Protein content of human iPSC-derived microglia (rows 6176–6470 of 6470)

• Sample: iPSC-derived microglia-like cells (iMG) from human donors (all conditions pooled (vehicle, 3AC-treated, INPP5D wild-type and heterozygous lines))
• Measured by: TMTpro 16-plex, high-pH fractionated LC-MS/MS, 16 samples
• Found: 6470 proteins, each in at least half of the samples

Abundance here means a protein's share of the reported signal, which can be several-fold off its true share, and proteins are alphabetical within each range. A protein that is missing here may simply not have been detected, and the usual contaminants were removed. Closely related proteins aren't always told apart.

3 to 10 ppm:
• ABCA1 – Phospholipid-transporting ATPase ABCA1
• ACOT1 – Acyl-coenzyme A thioesterase 1
• AMOT – Angiomotin
• ANAPC2 – Anaphase-promoting complex subunit 2
• ANKRD22 – Ankyrin repeat domain-containing protein 22
• ANKRD54 – Ankyrin repeat domain-containing protein 54
• APOBEC3F – DNA dC->dU-editing enzyme APOBEC-3F
• APP – Amyloid-beta precursor protein
• ARF1 – ADP-ribosylation factor 1
• ARHGEF10L – Rho guanine nucleotide exchange factor 10-like protein
• ARMC5 – Armadillo repeat-containing protein 5
• ATF7 – Cyclic AMP-dependent transcription factor ATF-7
• B4GALT1 – Beta-1,4-galactosyltransferase 1
• BDP1 – Transcription factor TFIIIB component B'' homolog
• BORCS8 – BLOC-1-related complex subunit 8
• BRF1 – Transcription factor IIIB 90 kDa subunit
• CCDC102A – Coiled-coil domain-containing protein 102A
• CDK11A – Cyclin-dependent kinase 11A
• CEP152 – Centrosomal protein of 152 kDa
• CEP68 – Centrosomal protein of 68 kDa
• CFAP410 – Cilia- and flagella-associated protein 410
• CHI3L1 – Chitinase-3-like protein 1
• CNOT6 – CCR4-NOT transcription complex subunit 6
• COMTD1 – Catechol O-methyltransferase domain-containing protein 1
• CTAGE8 – cTAGE family member 8
• CTU2 – Cytoplasmic tRNA 2-thiolation protein 2
• DACT3 – Dapper homolog 3
• DDHD1 – Phospholipase DDHD1
• DGCR14 – Splicing factor ESS-2 homolog
• DGCR6 – Protein DGCR6
• DNMBP – Dynamin-binding protein
• DYNLL2 – Dynein light chain 2, cytoplasmic
• ELP5 – Elongator complex protein 5
• EMSY – BRCA2-interacting transcriptional repressor EMSY
• EPC1 – Enhancer of polycomb homolog
• EPPK1 – Epiplakin
• ERAL1 – GTPase Era, mitochondrial
• FAM118B – Protein FAM118B
• FAT3 – Protocadherin Fat 3
• GAS2L3 – GAS2-like protein 3
• GAS6 – Growth arrest-specific protein 6
• GGNBP2 – Gametogenetin-binding protein 2
• GPX7 – Glutathione peroxidase 7
• GSE1 – Genetic suppressor element 1
• GTPBP2 – GTP-binding protein 2
• HCFC2 – Host cell factor 2
• HIVEP3 – Transcription factor HIVEP3
• ICE2 – Little elongation complex subunit 2
• IRS2 – Insulin receptor substrate 2
• JUND – Transcription factor JunD
• KATNBL1 – KATNB1-like protein 1
• KIF3C – Kinesin-like protein
• KIFAP3 – Kinesin-associated protein 3
• KMT2E – Inactive histone-lysine N-methyltransferase 2E
• KNOP1 – Lysine-rich nucleolar protein 1
• KRT19 – Keratin, type I cytoskeletal 19
• KYAT1 – Kynurenine--oxoglutarate transaminase 1
• LENG9 – Leukocyte receptor cluster member 9
• LMAN2L – VIP36-like protein
• MED13L – Mediator of RNA polymerase II transcription subunit 13-like
• MED7 – Mediator of RNA polymerase II transcription subunit 7
• METTL18 – Histidine protein methyltransferase 1 homolog
• NBEAL1 – Neurobeachin-like protein 1
• NCOA6 – Nuclear receptor coactivator 6
• NDEL1 – Nuclear distribution protein nudE-like 1
• NMT2 – Glycylpeptide N-tetradecanoyltransferase 2
• NPRL3 – GATOR1 complex protein NPRL3
• NSD1 – Histone-lysine N-methyltransferase, H3 lysine-36 specific
• NSUN6 – tRNA (cytosine(72)-C(5))-methyltransferase NSUN6
• ORAI3 – Protein orai-3
• OSBPL7 – Oxysterol-binding protein-related protein 7
• PABIR1 – PPP2R1A-PPP2R2A-interacting phosphatase regulator 1
• PARD6B – Partitioning defective 6 homolog beta
• PASK – PAS domain-containing serine/threonine-protein kinase
• PBK – Lymphokine-activated killer T-cell-originated protein kinase
• PHF1 – PHD finger protein 1
• PHF15 – E3 ubiquitin-protein ligase Jade-2
• PHKG2 – Phosphorylase b kinase gamma catalytic chain, liver/testis isoform
• PIP4P2 – Type 2 phosphatidylinositol 4,5-bisphosphate 4-phosphatase
• PLXNA2 – Plexin-A2
• PMS2 – Mismatch repair endonuclease PMS2
• POP5 – Ribonuclease P/MRP protein subunit POP5
• PPP1R11 – E3 ubiquitin-protein ligase PPP1R11
• PTBP2 – Polypyrimidine tract-binding protein 2
• RAB11FIP5 – Rab11 family-interacting protein 5
• RAB42 – Ras-related protein Rab-42
• RAD18 – E3 ubiquitin-protein ligase RAD18
• RAPGEF2 – Rap guanine nucleotide exchange factor 2
• RELB – Transcription factor RelB
• RFX3 – Transcription factor RFX3
• RNF149 – E3 ubiquitin-protein ligase RNF149
• RNF169 – E3 ubiquitin-protein ligase RNF169
• RPP25 – Ribonuclease P protein subunit p25
• RUBCN – Run domain Beclin-1-interacting and cysteine-rich domain-containing protein
• SBNO2 – Protein strawberry notch homolog 2
• SEC22A – Vesicle-trafficking protein SEC22a
• SESTD1 – SEC14 domain and spectrin repeat-containing protein 1
• SGSM3 – Small G protein signaling modulator 3
• SIRPB1 – Signal-regulatory protein beta-1 isoform 3
• SLC17A5 – Sialin
• SLC25A22 – Mitochondrial glutamate carrier 1
• SLC2A6 – Solute carrier family 2, facilitated glucose transporter member 6
• SLC49A4 – Solute carrier family 49 member 4
• SLC7A6OS – Probable RNA polymerase II nuclear localization protein SLC7A6OS
• SNIP1 – Smad nuclear-interacting protein 1
• SNX33 – Sorting nexin-33
• SPAG5 – Sperm-associated antigen 5
• SPDL1 – Protein Spindly
• SPTBN2 – Spectrin beta chain, non-erythrocytic 2
• SRF – Serum response factor
• SYNE2 – Nesprin-2
• TFEC – Transcription factor EC
• TMCC1 – Transmembrane and coiled-coil domains protein 1
• TMUB2 – Transmembrane and ubiquitin-like domain-containing protein 2
• TONSL – Tonsoku-like protein
• TOP3B – DNA topoisomerase
• TSC22D2 – TSC22 domain family protein 2
• TUBGCP5 – Gamma-tubulin complex component 5
• U2AF1L4 – Splicing factor U2AF 26 kDa subunit
• UBE2Q2 – Ubiquitin-conjugating enzyme E2 Q2
• USP9Y – Ubiquitin carboxyl-terminal hydrolase 9Y
• VWA3A – von Willebrand factor A domain-containing protein 3A
• WWP2 – NEDD4-like E3 ubiquitin-protein ligase WWP2
• YDJC – Carbohydrate deacetylase
• ZBTB17 – Zinc finger and BTB domain-containing protein 17
• ZBTB37 – Zinc finger and BTB domain-containing protein 37
• ZCCHC7 – Zinc finger CCHC domain-containing protein 7
• ZNF579 – Zinc finger protein 579
• ZNF652 – Zinc finger protein 652
• ZNF830 – Zinc finger protein 830

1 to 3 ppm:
• ABHD17A – Alpha/beta hydrolase domain-containing protein 17A
• ACTR3B – Actin-related protein 3B
• ADCY9 – Adenylate cyclase type 9
• AGGF1 – Angiogenic factor with G patch and FHA domains 1
• AGO4 – Protein argonaute-4
• ALPK1 – Alpha-protein kinase 1
• ANKRD39 – Ankyrin repeat domain-containing protein 39
• AP1M2 – AP-1 complex subunit mu-2
• ARL6IP6 – ADP-ribosylation factor-like protein 6-interacting protein 6
• ATP2A1 – Sarcoplasmic/endoplasmic reticulum calcium ATPase 1
• ATP6V1G2 – V-type proton ATPase subunit G 2
• BEND3 – BEN domain-containing protein 3
• BLTP1 – Bridge-like lipid transfer protein family member 1
• BMAL1 – Basic helix-loop-helix ARNT-like protein 1
• BMPR2 – Bone morphogenetic protein receptor type-2
• BRD1 – Bromodomain-containing protein 1
• BRWD1 – Bromodomain and WD repeat-containing protein 1
• BTRC – Beta-transducin repeat containing isoform 4
• C15orf39 – Uncharacterized protein C15orf39
• C1orf50 – Uncharacterized protein C1orf50
• CAND2 – Cullin-associated NEDD8-dissociated protein 2
• CCDC82 – Coiled-coil domain-containing protein 82
• CEP170B – Centrosomal protein of 170 kDa protein B
• CLSPN – Claspin
• CNST – Consortin
• CTAGE1 – cTAGE family member 2
• CTSK – Cathepsin K
• CTSO – Cathepsin O
• DAB2IP – Disabled homolog 2-interacting protein
• DCX – Neuronal migration protein doublecortin
• DMD – Dystrophin
• DNAH9 – Dynein axonemal heavy chain 9
• DTNB – Dystrobrevin
• DUSP6 – Dual specificity protein phosphatase 6
• EDRF1 – Erythroid differentiation-related factor 1
• EHD3 – EH domain-containing protein 3
• ERN1 – Serine/threonine-protein kinase/endoribonuclease IRE1
• FASTKD1 – FAST kinase domain-containing protein 1, mitochondrial
• FBRS – Probable fibrosin-1
• FLJ44635 – TPT1-like protein
• FZR1 – Fizzy-related protein homolog
• GABPB2 – GA-binding protein subunit beta-2
• GALNT4 – Polypeptide N-acetylgalactosaminyltransferase 4
• GFAP – Glial fibrillary acidic protein
• GNA12 – Guanine nucleotide-binding protein subunit alpha-12
• GRAMD1A – Protein Aster-A
• GRAMD2B – GRAM domain-containing protein 2B
• GSPT2 – Eukaryotic peptide chain release factor GTP-binding subunit ERF3B
• H3-3A – Histone H3.3
• H3C15 – Histone H3.2
• HDAC9 – Histone deacetylase 9
• HEXIM2 – Protein HEXIM2
• HIDE1 – Protein HIDE1
• HIP1R – Huntingtin-interacting protein 1-related protein
• HLA-H – Putative HLA class I histocompatibility antigen, alpha chain H
• HMGA2 – High mobility group protein HMGI-C
• HSP90AA4P – Putative heat shock protein HSP 90-alpha A4
• HSPA2 – Heat shock-related 70 kDa protein 2
• HYI – Hydroxypyruvate isomerase
• IFIT5 – Interferon-induced protein with tetratricopeptide repeats 5
• IQSEC2 – IQ motif and SEC7 domain-containing protein 2
• JARID2 – Protein Jumonji
• JUN – Transcription factor Jun
• JUP – Junction plakoglobin
• KAT5 – Histone acetyltransferase KAT5
• KIF3B – Kinesin-like protein KIF3B
• LCK – Tyrosine-protein kinase
• LEKR1 – Protein LEKR1
• LIN9 – Protein lin-9 homolog
• MAML1 – Mastermind-like protein 1
• MAP1B – Microtubule-associated protein 1B
• MAP4K3 – Mitogen-activated protein kinase kinase kinase kinase 3
• MAPDA – N6-Methyl-AMP deaminase
• MAST2 – Microtubule-associated serine/threonine-protein kinase 2
• MEAK7 – MTOR-associated protein MEAK7
• MRGBP – MRG/MORF4L-binding protein
• MSR1 – Macrophage scavenger receptor types I and II
• MTF2 – Metal-response element-binding transcription factor 2
• MTMR8 – Phosphatidylinositol-3,5-bisphosphate 3-phosphatase MTMR8
• MTO1 – 5-taurinomethyluridine-[tRNA] synthase subunit MTO1, mitochondrial
• MYH7 – Myosin-7
• NCALD – Neurocalcin-delta
• NCOA4 – Nuclear receptor coactivator 4
• NDST1 – Bifunctional heparan sulfate N-deacetylase/N-sulfotransferase 1
• NOXA1 – NADPH oxidase activator 1
• NSD2 – Histone-lysine N-methyltransferase NSD2
• OTUD5 – OTU domain-containing protein 5
• PAGR1 – PAXIP1-associated glutamate-rich protein 1
• PDCD2 – Programmed cell death protein 2
• PDCD2L – Programmed cell death protein 2-like
• PDE4A – 3',5'-cyclic-AMP phosphodiesterase 4A
• PI4KAP2 – Putative phosphatidylinositol 4-kinase alpha-like protein P2
• PIAS1 – E3 SUMO-protein ligase PIAS1
• PIAS3 – E3 SUMO-protein ligase PIAS3
• PIGB – Mannosyltransferase
• PIGO – GPI ethanolamine phosphate transferase 3, catalytic subunit
• PML-RAR – PML-RAR protein
• POGK – Pogo transposable element with KRAB domain
• POLQ – DNA polymerase theta
• PPM1H – Protein phosphatase 1H
• PPP1R12B – Protein phosphatase 1 regulatory subunit 12B
• PPP5D1 – Protein PPP5D1
• PRKAG2 – 5'-AMP-activated protein kinase subunit gamma-2
• PRMT7 – Protein arginine N-methyltransferase 7
• PRR5 – Proline-rich protein 5
• PSEN1 – Presenilin-1
• PWWP2B – PWWP domain-containing protein 2B
• RAB3D – Ras-related protein Rab-3D
• RAB3IP – Rab-3A-interacting protein
• RASGRP4 – RAS guanyl-releasing protein 4
• RBM15B – Putative RNA-binding protein 15B
• RBM45 – RNA-binding protein 45
• REEP3 – Receptor expression-enhancing protein 3
• RGL1 – Ral guanine nucleotide dissociation stimulator-like 1
• RPF1 – Ribosome production factor 1
• RRAS – Ras-related protein R-Ras
• RTKN2 – Rhotekin-2
• RUNX1 – Runt-related transcription factor 1
• SAMD4B – Protein Smaug homolog 2
• SCARF1 – Scavenger receptor class F member 1
• SECISBP2L – Selenocysteine insertion sequence-binding protein 2-like
• SENP8 – Sentrin-specific protease 8
• SEPTIN4 – Septin-4
• SIGLEC14 – Sialic acid-binding Ig-like lectin 14
• SKIL – Ski-like protein
• SLC12A5 – Solute carrier family 12 member 5
• SLC45A4 – Solute carrier family 45 member 4
• SLC9A1 – Sodium/hydrogen exchanger 1
• SLC9A7 – Sodium/hydrogen exchanger
• SP110 – Sp110 nuclear body protein
• SP140L – Nuclear body protein SP140-like protein
• SPINDOC – Spindlin interactor and repressor of chromatin-binding protein
• ST13P4 – Putative protein FAM10A4
• SYN1 – Synapsin-1
• SYNGR1 – Synaptogyrin-1
• TBC1D14 – TBC1 domain family member 14
• TMEM184B – Transmembrane protein 184B
• TNIK – TRAF2 and NCK-interacting protein kinase
• TOM1L2 – TOM1-like protein 2
• TRAPPC1 – Trafficking protein particle complex subunit 1
• TSC22D1 – TSC22 domain family protein 1
• TTC9 – Tetratricopeptide repeat protein 9A
• URGCP – Up-regulator of cell proliferation
• USF2 – Upstream stimulatory factor 2
• USP22 – Ubiquitin carboxyl-terminal hydrolase 22
• UVSSA – UV-stimulated scaffold protein A
• VPS37B – Vacuolar protein sorting-associated protein 37B
• VPS9D1 – VPS9 domain-containing protein 1
• WASF3 – Actin-binding protein WASF3
• WASH6P – WAS protein family homolog 6
• WDR6 – WD repeat-containing protein 6
• WDTC1 – WD and tetratricopeptide repeats protein 1
• WNK4 – Serine/threonine-protein kinase WNK4
• ZBTB4 – Zinc finger and BTB domain-containing protein 4
• ZBTB40 – Zinc finger and BTB domain-containing protein 40
• ZC3HAV1L – Zinc finger CCCH-type antiviral protein 1-like
• ZCRB1 – Zinc finger CCHC-type and RNA binding motif 1, isoform CRA_b
• ZNF316 – Zinc finger protein 316
• ZNF407 – Zinc finger protein 407
• ZNF710 – Zinc finger protein 710
• ZNHIT2 – Zinc finger HIT domain-containing protein 2

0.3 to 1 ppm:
• ANKRD24 – Ankyrin repeat domain-containing protein 24
• RAB30 – Ras-related protein Rab-30
• RPGR – X-linked retinitis pigmentosa GTPase regulator
• XIRP1 – Xin actin-binding repeat-containing protein 1